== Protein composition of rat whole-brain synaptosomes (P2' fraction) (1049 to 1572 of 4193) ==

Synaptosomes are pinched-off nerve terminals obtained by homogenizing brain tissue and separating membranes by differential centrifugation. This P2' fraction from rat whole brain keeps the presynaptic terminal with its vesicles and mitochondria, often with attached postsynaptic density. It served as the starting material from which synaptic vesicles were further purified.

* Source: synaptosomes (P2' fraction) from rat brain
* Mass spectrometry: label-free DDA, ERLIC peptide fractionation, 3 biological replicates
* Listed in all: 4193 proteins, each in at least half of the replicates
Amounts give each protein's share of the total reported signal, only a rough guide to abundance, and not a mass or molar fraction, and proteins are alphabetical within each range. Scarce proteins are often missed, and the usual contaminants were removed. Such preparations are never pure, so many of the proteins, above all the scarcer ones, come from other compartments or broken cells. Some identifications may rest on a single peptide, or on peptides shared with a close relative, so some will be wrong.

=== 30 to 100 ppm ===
* Aars1 (Alanine--tRNA ligase, cytoplasmic)
* Abcb7 (Iron-sulfur clusters transporter ABCB7, mitochondrial)
* Abcb8 (ATP-binding cassette sub-family B member 8, mitochondrial)
* Abhd16a (Phosphatidylserine lipase ABHD16A)
* Abi2 (Protein Abi2)
* Ablim1 (Protein Ablim1)
* Abr (Active breakpoint cluster region-related protein)
* Acad8 (Protein Acad8)
* Acadm (Medium-chain specific acyl-CoA dehydrogenase, mitochondrial)
* Acadvl (Very long-chain specific acyl-CoA dehydrogenase, mitochondrial)
* Acat2 (Acetyl-CoA acetyltransferase, cytosolic)
* Aco1 (Aconitate hydratase)
* Acot13 (Protein Acot13)
* Acot2 (Acyl-coenzyme A thioesterase 2, mitochondrial)
* Acp1 (Low molecular weight phosphotyrosine protein phosphatase)
* Acsf3 (Protein Acsf3)
* Acsl1 (Long-chain-fatty-acid--CoA ligase 1)
* Acss1 (Acetyl-coenzyme A synthetase)
* Acyp2 (Acylphosphatase-2)
* Adam23 (Protein Adam23)
* Adap1 (ArfGAP with dual PH domains 1)
* Adcy9 (Adenylate cyclase 9 (Predicted), isoform CRA_b)
* Add3 (Gamma-adducin)
* Adgrl1 (Protein Adgrl1)
* Adgrl3 (Adhesion G protein-coupled receptor L3)
* Adh4 (S-(hydroxymethyl)glutathione dehydrogenase)
* Agap3 (Protein Agap3)
* Ahcy (Adenosylhomocysteinase)
* Ahsa1 (LOC681996 protein)
* Akap5 (A-kinase anchor protein 5)
* Akap7 (A-kinase anchor protein 7 isoforms delta and gamma)
* Akap9 (Protein Akap9)
* Akr1b10 (Protein Akr1b10)
* Akr1e2 (1,5-anhydro-D-fructose reductase)
* Akr7a2 (Aflatoxin B1 aldehyde reductase member 2)
* Aldh3a2 (Aldehyde dehydrogenase)
* Ank1 (Ankyrin 1, erythroid)
* Ankib1 (Protein Ankib1)
* Anp32a (Acidic leucine-rich nuclear phosphoprotein 32 family member A)
* Anxa11 (Annexin)
* Anxa3 (Annexin A3)
* Anxa5 (Annexin A5)
* Anxa7 (Annexin)
* Ap3m1 (AP-3 complex subunit mu-1)
* Apoe (Apolipoprotein E)
* Apool (MICOS complex subunit)
* Arhgef2 (Rho guanine nucleotide exchange factor 2)
* Arhgef33 (Protein Arhgef33)
* Arhgef7 (Rho guanine nucleotide exchange factor 7)
* Arl3 (ADP-ribosylation factor-like protein 3)
* Arl6ip1 (ADP-ribosylation factor-like 6 interacting protein 1)
* Armc1 (Armadillo repeat-containing protein 1)
* Arpp19 (cAMP-regulated phosphoprotein 19)
* Atcay (Caytaxin)
* Atg16l1 (Protein Atg16l1)
* Atic (Bifunctional purine biosynthesis protein ATIC)
* Atp6ap2 (Renin receptor)
* Atp8a2 (Phospholipid-transporting ATPase)
* Bcap31 (B-cell receptor-associated protein 31)
* Bcas1 (Breast carcinoma-amplified sequence 1 homolog)
* Bckdhb (2-oxoisovalerate dehydrogenase subunit beta, mitochondrial)
* Blvrb (Biliverdin reductase B (Flavin reductase (NADPH)))
* Brca2 (Breast cancer type 2 susceptibility protein homolog)
* C2cd4c (Protein C2cd4c)
* Ca4 (Carbonic anhydrase 4)
* Cacna1a (Voltage-dependent P/Q-type calcium channel subunit alpha-1A)
* Cacna1b (Voltage-dependent N-type calcium channel subunit alpha-1B)
* Cacna1e (Voltage-dependent R-type calcium channel subunit alpha-1E)
* Cacna2d3 (Voltage-dependent calcium channel subunit alpha-2/delta-3)
* Cacnb1 (Calcium channel, voltage-dependent, beta 1 subunit, isoform CRA_a)
* Cacnb3 (Voltage-dependent L-type calcium channel subunit beta-3)
* Cacng2 (Voltage-dependent calcium channel gamma-2 subunit)
* Cacybp (Calcyclin-binding protein)
* Capza1 (F-actin-capping protein subunit alpha-1)
* Cat (Catalase)
* Cbln3 (Protein Cbln3)
* Cbr1 (Carbonyl reductase [NADPH] 1)
* Cbs (Cystathionine beta-synthase)
* Ccdc146 (Coiled-coil domain-containing protein 146)
* Ccdc9 (Protein Ccdc9)
* Cck (Cholecystokinin)
* Ccnb3 (Cyclin B3)
* Ccny (Protein Ccny)
* Cdc37l1 (Hsp90 co-chaperone Cdc37-like 1)
* Cdc42ep4 (CDC42 effector protein (Rho GTPase binding) 4 (Predicted), isoform CRA_a)
* Cdh13 (Protein Cdh13)
* Cdip1 (Cell death-inducing p53-target protein 1)
* Cdk18 (Cyclin-dependent kinase 18)
* Cds2 (Phosphatidate cytidylyltransferase 2)
* Cecr6 (Protein Cecr6)
* Cenpj (Protein Cenpj)
* Cit (Citron rho-interacting kinase)
* Ckap4 (Cytoskeleton-associated protein 4 (Predicted))
* Clasp2 (CLIP-associating protein 2)
* Clic4 (Chloride intracellular channel protein)
* Clk2 (Protein Clk2)
* Clu (Clusterin)
* Cndp2 (Cytosolic non-specific dipeptidase)
* Cnksr2 (Connector enhancer of kinase suppressor of ras 2)
* Cnr1 (Cannabinoid receptor 1)
* Cntn2 (Contactin 2)
* Cntnap5b (Contactin-associated protein-like 5-2)
* Coq9 (Ubiquinone biosynthesis protein COQ9, mitochondrial)
* Coro1b (Coronin)
* Coro2b (Coronin)
* Cox7b (Cytochrome c oxidase subunit 7B, mitochondrial)
* Cplx3 (Protein Cplx3)
* Cpne4 (Copine IV (Predicted), isoform CRA_a)
* Cpne5 (Copine 5 protein)
* Cpne6 (Protein Cpne6)
* Cpne7 (Copine-7)
* Cpne8 (Copine 8 protein)
* Cpne9 (Copine-9)
* Crb1 (Crumbs homolog 1 (Drosophila) (Predicted))
* Crip2 (Cysteine-rich protein 2)
* Crk (Adapter molecule crk)
* Csmd2 (Protein Csmd2)
* Cst3 (Cystatin-C)
* Cstb (Cystatin-B)
* Ctnnd1 (Catenin (Cadherin associated protein), delta 1 (Predicted), isoform CRA_a)
* Ctsb (Cathepsin B)
* Cttnbp2 (Cortactin-binding protein 2)
* Cuta (Divalent cation tolerant protein CUTA, isoform CRA_c)
* Cyb5a (Cytochrome b5)
* D2hgdh (D-2-hydroxyglutarate dehydrogenase, mitochondrial)
* Dagla (Diacylglycerol lipase-alpha)
* Dcdc5 (Protein Dcdc5)
* Dclk2 (Serine/threonine-protein kinase DCLK2)
* Dctn1 (Dynactin 1, isoform CRA_a)
* Dctn3 (Protein Dctn3)
* Ddah2 (Putative hydrolase DDAH2)
* Ddx6 (Protein Ddx6)
* Dip2b (Protein Dip2b)
* Diras1 (Protein Diras1)
* Dlgap2 (Disks large-associated protein 2)
* Dlgap4 (Discs, large homolog-associated protein 4 (Drosophila))
* Dmxl1 (Protein Dmxl1)
* Dnaja1 (DnaJ homolog subfamily A member 1)
* Dnaja2 (DnaJ homolog subfamily A member 2)
* Dnajc19 (Protein Dnajc19)
* Dnpep (Aspartyl aminopeptidase)
* Dpp3 (Dipeptidyl peptidase 3)
* Drd5 (D(1B) dopamine receptor)
* Dst (Protein Dst)
* Dync1i1 (Cytoplasmic dynein 1 intermediate chain 1)
* Dync1li1 (Cytoplasmic dynein 1 light intermediate chain 1)
* Dync1li2 (Cytoplasmic dynein 1 light intermediate chain 2)
* Dynlt3 (Dynein light chain Tctex-type 3)
* Ecsit (Evolutionarily conserved signaling intermediate in Toll pathway, mitochondrial)
* Ednrb (Endothelin receptor type B)
* Eea1 (Protein Eea1)
* Eef1b2 (Elongation factor 1-beta)
* Eef1d (Elongation factor 1-delta)
* Eif4a1 (Eukaryotic translation initiation factor 4A1)
* Eif4b (Eukaryotic translation initiation factor 4B)
* Elfn2 (Protein Elfn2)
* Elmo2 (Engulfment and cell motility 2, ced-12 homolog (C. elegans), isoform CRA_b)
* Emb (Embigin)
* Ensa (Alpha-endosulfine)
* Eny2 (Transcription and mRNA export factor ENY2)
* Epha4 (Protein Epha4)
* Epha6 (Ephrin type-A receptor 6)
* Ephb2 (Protein Ephb2)
* Epn1 (Epsin-1)
* Ermn (Ermin)
* Erp44
* Etl4 (Protein Etl4)
* Exog (Endonuclease G-like 1 (Predicted), isoform CRA_d)
* Fabp3 (Fatty acid-binding protein, heart)
* Fam49a (Family with sequence similarity 49, member A)
* Farp1 (FERM, ARHGEF and pleckstrin domain-containing protein 1)
* Fbxo2 (F-box only protein 2)
* Fbxo41 (Protein Fbxo41)
* Fdxr (NADPH:adrenodoxin oxidoreductase, mitochondrial)
* Fech (Ferrochelatase)
* Fhit (Bis(5'-adenosyl)-triphosphatase)
* Fkbp8 (Peptidyl-prolyl cis-trans isomerase FKBP8)
* Flot1 (Flotillin-1)
* Flot2 (Flot2 protein)
* Frrs1l (DOMON domain-containing protein FRRS1L)
* Fxyd1 (Phospholemman)
* Fyn (Tyrosine-protein kinase Fyn)
* Gabarapl2 (Gamma-aminobutyric acid receptor-associated protein-like 2)
* Gabbr1 (Gamma-aminobutyric acid (GABA) B receptor 1)
* Gabra3 (Gamma-aminobutyric acid receptor subunit alpha-3)
* Gabrb2 (Gamma-aminobutyric acid receptor subunit beta-2)
* Gabrg2 (GABA-A gamma2 long isoform)
* Gad1 (Glutamate decarboxylase 1)
* Ganab (Alpha glucosidase 2 alpha neutral subunit (Predicted))
* Gas7 (Growth arrest-specific protein 7)
* Gcdh (Glutaryl-Coenzyme A dehydrogenase (Predicted))
* Gcsh (Glycine cleavage system H protein, mitochondrial)
* Get3 (ATPase Get3)
* Ghitm (Growth hormone-inducible transmembrane protein)
* Gk (Glycerol kinase)
* Glod4 (Glyoxalase domain-containing protein 4)
* Gmpr2 (GMP reductase)
* Gng12 (Guanine nucleotide-binding protein subunit gamma)
* Gng4 (Guanine nucleotide-binding protein subunit gamma)
* Gng5 (Guanine nucleotide-binding protein subunit gamma)
* Gpd1 (Glycerol-3-phosphate dehydrogenase [NAD(+)], cytoplasmic)
* Gpx4 (Glutathione peroxidase)
* Grb2 (Growth factor receptor-bound protein 2)
* Grin2b (Glutamate receptor ionotropic, NMDA 2B)
* Grm1 (Glutamate receptor, metabotropic 1, isoform CRA_b)
* Grm3 (Metabotropic glutamate receptor 3)
* Grm5 (Metabotropic glutamate receptor 5)
* Grm7 (Metabotropic glutamate receptor 7)
* Gsk3a (Glycogen synthase kinase-3 alpha)
* Gsn (Gelsolin)
* Gsta4 (Glutathione S-transferase alpha-4)
* Gstk1 (Glutathione S-transferase kappa 1)
* Gstp1 (Glutathione S-transferase P)
* Gstz1 (Maleylacetoacetate isomerase)
* H4c2 (Histone H4)
* Hapln1 (Hyaluronan and proteoglycan link protein 1)
* Hebp1 (Hebp1 protein)
* Herc2 (Hect (Homologous to the E6-AP (UBE3A) carboxyl terminus) domain and RCC1 (CHC1)-like domain (RLD) 2 (Predicted))
* Hgs (Hepatocyte growth factor-regulated tyrosine kinase substrate)
* Hibch (3-hydroxyisobutyryl-CoA hydrolase, mitochondrial)
* Hint3 (Histidine triad nucleotide-binding protein 3)
* Hist1h2bh (Histone H2B)
* Hist2h3c2 (Histone H3)
* Hscb (Protein Hscb)
* Hsd17b12 (Very-long-chain 3-oxoacyl-CoA reductase)
* Hsd17b4 (Peroxisomal multifunctional enzyme type 2)
* Hsdl1 (Inactive hydroxysteroid dehydrogenase-like protein 1)
* Hyou1 (Hyou1 protein)
* Igsf21 (Immunoglobulin superfamily member 21)
* Irgq (Protein Irgq)
* Itpa (Inosine triphosphate pyrophosphatase)
* Itpka (Inositol-trisphosphate 3-kinase A)
* Itsn1 (Intersectin-1)
* Jak2 (Tyrosine-protein kinase JAK2)
* Jakmip3 (Protein Jakmip3)
* Jup (Junction plakoglobin)
* Kalrn (Kalirin)
* Kcna1 (Potassium voltage-gated channel subfamily A member 1)
* Kif1a (Kinesin-like protein KIF1A)
* Kif21b (Protein Kif21b)
* Kif2a (Kinesin-like protein)
* Kif5b (Kinesin-1 heavy chain)
* Kit (Protein Kit)
* Klc1 (Kinesin light chain 1)
* Krt8 (Keratin, type II cytoskeletal 8)
* Kyat1 (Cysteine conjugate-beta lyase 1, isoform CRA_a)
* Kyat3 (Kynurenine--oxoglutarate transaminase 3)
* Letmd1 (Protein Letmd1)
* Lhpp (Phospholysine phosphohistidine inorganic pyrophosphate phosphatase)
* Lig1 (DNA ligase)
* Lingo1 (Leucine rich repeat neuronal 6A, isoform CRA_a)
* LOC100360491 (60S ribosomal protein L13)
* LOC100909464 (Protein LOC100909464)
* LOC100911516 (Protein Chchd2)
* LOC103690005 (Protein LOC103690005)
* LOC680432 (Protein LOC680432)
* LOC681355 (Protein LOC681355)
* LOC684270 (Protein LOC684270)
* Lrba (Protein Lrba)
* Lrp1 (Prolow-density lipoprotein receptor-related protein 1)
* Lrrc57 (Leucine-rich repeat-containing protein 57)
* Lxn (Latexin)
* Lynx1 (Ly6/neurotoxin 1 (Predicted), isoform CRA_a)
* Lypla2 (Acyl-protein thioesterase 2)
* Macrod1 (O-acetyl-ADP-ribose deacetylase MACROD1)
* Madd (MAP kinase-activating death domain protein)
* Map2k2 (Dual specificity mitogen-activated protein kinase kinase 2)
* Map2k4 (Protein Map2k4)
* Map6d1 (Protein Map6d1)
* Mark1 (Serine/threonine-protein kinase MARK1)
* Mark2 (Serine/threonine-protein kinase MARK2)
* Mccc1 (Methylcrotonoyl-CoA carboxylase subunit alpha, mitochondrial)
* Mccc2 (Methylcrotonoyl-CoA carboxylase beta chain, mitochondrial)
* Micu1 (Calcium uptake protein 1, mitochondrial)
* Micu3 (Calcium uptake protein 3, mitochondrial)
* Mink1 (Misshapen-like kinase 1)
* Mlc1 (Megalencephalic leukoencephalopathy with subcortical cysts 1 homolog (Human) (Predicted))
* Mlst8 (G protein beta subunit-like, isoform CRA_a)
* Mpp3 (MAGUK p55 subfamily member 3)
* Mpp6 (Protein Mpp6)
* Mras (Ras-related protein M-Ras)
* Mrps25 (Small ribosomal subunit protein mS25)
* Msn (Moesin)
* Mt-cyb (Cytochrome b)
* Mt-nd1 (NADH-ubiquinone oxidoreductase chain 1)
* Mt-nd2 (NADH-ubiquinone oxidoreductase chain 2)
* Mtfp1 (Mitochondrial protein 18 kDa)
* Mtfr1l (Mitochondrial fission regulator 1-like)
* Mthfd1 (C-1-tetrahydrofolate synthase, cytoplasmic)
* Mtx1 (Protein Mtx1)
* Mut (Protein Mut)
* Myadm (Myadm protein)
* Mydgf (Protein Mydgf)
* Myh14 (Protein Myh14)
* Myh9 (Myosin, heavy polypeptide 9, non-muscle)
* Myl12b (Myosin regulatory light chain 12B)
* Myo18a (Protein Myo18a)
* Nadk2 (NAD kinase 2, mitochondrial)
* Nap1l1 (Nucleosome assembly protein 1-like 1)
* Nap1l4 (Nucleosome assembly protein 1-like 4)
* Nars (Protein Nars)
* Ncan (Neurocan core protein)
* Ncs1 (Neuronal calcium sensor 1)
* Ndufb2 (NADH dehydrogenase (Ubiquinone) 1 beta subcomplex, 2 (Predicted), isoform CRA_b)
* Nedd8
* Nefh (Neurofilament heavy polypeptide)
* Nfs1 (Cysteine desulfurase, mitochondrial)
* Nfu1 (Histone cell cycle regulation defective interacting protein 5 (Predicted), isoform CRA_a)
* Nit2 (Omega-amidase NIT2)
* Nlgn2 (Neuroligin-2)
* Nln (Neurolysin, mitochondrial)
* Nptxr (Neuronal pentraxin receptor)
* Nrxn2 (Neurexin-2)
* Nsfl1c (NSFL1 cofactor p47)
* Ntrk2 (BDNF/NT-3 growth factors receptor)
* Ntrk3 (NT-3 growth factor receptor)
* Nucb1 (Nucleobindin-1)
* Nucb2 (Nucleobindin 2, isoform CRA_b)
* Nudt9 (ADP-ribose pyrophosphatase, mitochondrial)
* Nup62 (Nuclear pore glycoprotein p62)
* Nutf2 (Nuclear transport factor 2)
* Ociad2 (Protein Ociad2)
* Ola1 (Obg-like ATPase 1)
* Opalin (Oligodendrocytic myelin paranodal and inner loop protein)
* Oxsm (3-oxoacyl-[acyl-carrier-protein] synthase, mitochondrial)
* P4hb (Protein disulfide-isomerase)
* Pabpc1 (Polyadenylate-binding protein 1)
* Pacs1 (Phosphofurin acidic cluster sorting protein 1)
* Palm2 (Protein Palm2)
* Pam16 (Mitochondrial import inner membrane translocase subunit TIM16)
* Pcbp4 (Protein Pcbp4)
* Pcmt1 (Protein-L-isoaspartate(D-aspartate) O-methyltransferase)
* Pcyox1 (Prenylcysteine oxidase 1)
* Pdcd5 (Protein LOC100912106)
* Pdcd6 (Programmed cell death protein 6)
* Pdia6 (Protein disulfide-isomerase A6)
* Pdp1 ([Pyruvate dehydrogenase [acetyl-transferring]]-phosphatase 1, mitochondrial)
* Pgd (6-phosphogluconate dehydrogenase, decarboxylating)
* Pgm2l1 (Protein Pgm2l1)
* Pgm3 (Pgm3 protein)
* Pgrmc2 (Membrane-associated progesterone receptor component 2)
* Phactr1 (Phosphatase and actin regulator 1)
* Pi4ka (Phosphatidylinositol 4-kinase alpha)
* Pip4k2a (Phosphatidylinositol 5-phosphate 4-kinase type-2 alpha)
* Pithd1 (Protein Pithd1)
* Pitrm1 (Protein Pitrm1)
* Plcxd2 (Protein Plcxd2)
* Pld3 (5'-3' exonuclease PLD3)
* Plekhf1 (Pleckstrin homology domain-containing family F member 1)
* Plppr4 (Phospholipid phosphatase-related protein type 4)
* Plxna1 (Protein Plxna1)
* Plxna2 (Protein Plxna2)
* Plxna4 (Protein Plxna4)
* Pmpca (Mitochondrial-processing peptidase subunit alpha)
* Pnp (Purine nucleoside phosphorylase)
* Pnpla8 (Calcium-independent phospholipase A2-gamma)
* Por (NADPH--cytochrome P450 reductase)
* Ppa1 (Protein Ppa1)
* Ppa2 (Protein Ppa2)
* Ppfia1 (Protein Ppfia1)
* Ppfia2 (Protein Ppfia2)
* Ppfia4 (Liprin-alpha-4)
* Ppm1a (Protein phosphatase 1A)
* Ppm1b (Protein phosphatase 1B)
* Ppm1f (Protein phosphatase 1F)
* Ppm1h (Protein phosphatase 1H)
* Ppp1r1b (Protein phosphatase 1 regulatory subunit 1B)
* Ppp1r7 (Protein phosphatase 1 regulatory subunit 7)
* Ppp2r1b (Serine/threonine-protein phosphatase 2A 65 kDa regulatory subunit A beta isoform)
* Ppp2r2c (Serine/threonine-protein phosphatase 2A 55 kDa regulatory subunit B gamma isoform)
* Ppp2r2d (Serine/threonine-protein phosphatase 2A 55 kDa regulatory subunit B)
* Ppp2r4 (Protein Ppp2r4)
* Ppp2r5b (Serine/threonine-protein phosphatase 2A 56 kDa regulatory subunit beta isoform)
* Ppp2r5c (Protein Ppp2r5c)
* Ppp5c (Serine/threonine-protein phosphatase 5)
* Ppt1 (Palmitoyl-protein thioesterase 1)
* Prdx4 (Peroxiredoxin-4)
* Prep (Prolyl endopeptidase)
* Prkar1a (cAMP-dependent protein kinase type I-alpha regulatory subunit)
* Prkcsh (Protein Prkcsh)
* Prl (Prolactin)
* Prodh1 (Proline dehydrogenase)
* Prps1 (Ribose-phosphate pyrophosphokinase 1)
* Prpsap2 (Phosphoribosyl pyrophosphate synthase-associated protein 2)
* Prrt3 (Protein Prrt3)
* Prxl2a (Peroxiredoxin-like 2A)
* Psma1 (Proteasome subunit alpha type-1)
* Psma2 (Proteasome subunit alpha type-2)
* Psma3 (Proteasome subunit alpha type-3)
* Psma4 (Proteasome subunit alpha type-4)
* Psma7 (Proteasome subunit alpha type)
* Psmb1 (Proteasome subunit beta type-1)
* Psmb4 (Proteasome subunit beta type)
* Psmb5 (Proteasome subunit beta type)
* Psmc2 (26S protease regulatory subunit 7)
* Psmd4 (Antisecretory factor)
* Pspc1 (Paraspeckle component 1)
* Ptms (Parathymosin)
* Ptpn11 (Tyrosine-protein phosphatase non-receptor type 11)
* Pvalb (Parvalbumin alpha)
* Pycr2 (Pyrroline-5-carboxylate reductase 2)
* Rab21 (Ras-related protein Rab-21)
* Rab5a (Ras-related protein Rab-5A)
* Rad23b (UV excision repair protein RAD23 homolog B)
* Rap1gap (Protein Rap1gap)
* Rapgef4 (Rap guanine nucleotide exchange factor 4)
* Rasal1 (Protein Rasal1)
* Rasal2 (Protein Rasal2)
* rCG_63409 (Proteasome subunit beta type)
* Rdh14 (Protein Rdh14)
* Rdx (Protein Rdx)
* RGD1308428 (Protein RGD1308428)
* RGD1310127 (Protein RGD1310127)
* RGD1310819 (Protein RGD1310819)
* RGD1560470 (Protein RGD1560470)
* RGD1561161 (Protein RGD1561161)
* RGD1561333 (Protein RGD1561333)
* Rgs6 (Regulator of G-protein-signaling 6)
* Rhot2 (Mitochondrial Rho GTPase 2)
* Rida (2-iminobutanoate/2-iminopropanoate deaminase)
* Rims1 (Regulating synaptic membrane exocytosis protein 1)
* Rnf123 (E3 ubiquitin-protein ligase RNF123)
* Rnf14 (Protein Rnf14)
* Rnh1 (Ribonuclease inhibitor)
* Rnpep (Aminopeptidase B)
* Rpl10a (Large ribosomal subunit protein uL1)
* Rpl18 (Large ribosomal subunit protein eL18)
* Rplp0 (Large ribosomal subunit protein uL10)
* Rpn1 (Dolichyl-diphosphooligosaccharide--protein glycosyltransferase subunit 1)
* Rps19 (Small ribosomal subunit protein eS19)
* Rps2-ps6 (Protein RGD1562399)
* Rps20 (40S ribosomal protein S20)
* Rps3 (Small ribosomal subunit protein uS3)
* Rps3a (Small ribosomal subunit protein eS1)
* Rps4x (40S ribosomal protein S4)
* Rras2 (Protein Rras2)
* Rtn4ip1 (Protein Rtn4ip1)
* Rufy3 (Protein RUFY3)
* Ruvbl2 (RuvB-like helicase)
* S100a13 (Protein S100a13)
* S1pr1 (Sphingosine 1-phosphate receptor 1)
* Sacm1l (Phosphatidylinositol-3-phosphatase SAC1)
* Sar1a (Protein Ppa1)
* Sars1 (Serine--tRNA ligase, cytoplasmic)
* Sbf1 (Protein Sbf1)
* Scai (Protein Scai)
* Scamp3 (Protein Clk2)
* Scn1a (Sodium channel protein type 1 subunit alpha)
* Sec14l2 (SEC14-like 2 (S. cerevisiae))
* Sec22b (Vesicle-trafficking protein SEC22b)
* Serac1 (Protein Serac1)
* Sgta (Small glutamine-rich tetratricopeptide repeat-containing protein alpha)
* Sh3glb1 (Endophilin-B1)
* Shisa7 (Protein Shisa7)
* Sirt5 (NAD-dependent protein deacylase sirtuin-5, mitochondrial)
* Slc12a2 (Protein Slc12a2)
* Slc1a6 (Excitatory amino acid transporter 4)
* Slc25a10 (Mitochondrial dicarboxylate carrier)
* Slc25a23 (Protein Slc25a23)
* Slc25a25 (Mitochondrial adenyl nucleotide antiporter SLC25A25)
* Slc25a51 (Mitochondrial nicotinamide adenine dinucleotide transporter SLC25A51)
* Slc27a1 (Long-chain fatty acid transport protein 1)
* Slc30a9 (Protein Slc30a9)
* Slc38a3 (Sodium-coupled neutral amino acid transporter 3)
* Slc4a8 (Anion exchange protein)
* Slc6a6 (Sodium- and chloride-dependent taurine transporter)
* Slc6a7 (Transporter)
* Slc6a9 (Sodium- and chloride-dependent glycine transporter 1)
* Slc7a14 (Protein Slc7a14)
* Slc7a5 (Large neutral amino acids transporter small subunit 1)
* Smap1 (Protein unc-45 homolog A)
* Snx12 (Protein Snx12)
* Snx3 (Sorting nexin-3)
* Soga3 (Protein Soga3)
* Sorbs1 (Sorbin and SH3 domain-containing protein 1)
* Sorbs2 (Sorbin and SH3 domain-containing protein 2)
* Spata5 (Protein Spata5)
* Src (Proto-oncogene tyrosine-protein kinase Src)
* Ssbp1 (Single-stranded DNA binding protein 1, isoform CRA_b)
* Stam (Protein Stam)
* Stard9 (Protein Stard9)
* Stub1 (E3 ubiquitin-protein ligase CHIP)
* Stx6 (Syntaxin-6)
* Stx7 (Syntaxin-7)
* Stxbp5l (Protein Stxbp5l)
* Suclg2 (Succinyl-CoA ligase subunit beta)
* Susd2 (Protein Susd2)
* Synj2bp (Synaptojanin-2-binding protein)
* Syt7 (Synaptotagmin-7)
* Taldo1 (Transaldolase)
* Taok2 (Serine/threonine-protein kinase TAO2)
* Tars2 (Threonine--tRNA ligase, mitochondrial)
* Tbc1d24 (Protein Tbc1d24)
* Tdrkh (Protein Tdrkh)
* Timm10 (Mitochondrial import inner membrane translocase subunit Tim10)
* Timm8a (Mitochondrial import inner membrane translocase subunit Tim8 A)
* Tln2 (Protein Tln2)
* Tmem126a (Transmembrane protein 126A)
* Tmod1 (Tropomodulin 1)
* Tmsb4x (Thymosin beta-4)
* Tnik (Protein Tnik)
* Tollip (Toll-interacting protein)
* Tomm6 (Protein Tomm6)
* Tomm7 (Protein Tomm7)
* Tprg1l (Tumor protein p63-regulated gene 1-like protein)
* Trim3 (Tripartite motif protein 3, isoform CRA_a)
* Trio (Triple functional domain protein)
* Tsfm (Elongation factor Ts, mitochondrial)
* Tubgcp6 (Protein Tubgcp6)
* Twf2 (Protein Twf2)
* Txnl1 (Thioredoxin-like protein 1)
* Txnrd2 (Thioredoxin reductase 2, isoform CRA_a)
* Ube2m (Protein Ube2m)
* Ubfd1 (Protein Ubfd1)
* Unc13a (Protein unc-13 homolog A)
* Unc13c (Protein unc-13 homolog C)
* Vim (Vimentin)
* Vps37c (Protein LOC100910929)
* Vps51 (Protein Vps51)
* Vta1 (Protein Vta1)
* Wasf3 (Protein Wasf3)
* Wdr13 (Protein Wdr13)
* Xpnpep1 (X-prolyl aminopeptidase (Aminopeptidase P) 1, soluble, isoform CRA_a)
* Ykt6 (Synaptobrevin homolog YKT6)